# LOC_Os10g36470, Methionine aminopeptidase, Oryza sativa

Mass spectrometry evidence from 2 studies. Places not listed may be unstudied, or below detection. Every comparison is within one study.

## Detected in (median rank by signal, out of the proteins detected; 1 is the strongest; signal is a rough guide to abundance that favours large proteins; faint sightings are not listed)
cultured cells; rank 770 of 1900 (1 study)
shoot; rank 2000 of 4300 (1 study)
shoot (Oryza sativa with Rhizoctonia solani); rank 2300 of 4300 (1 study)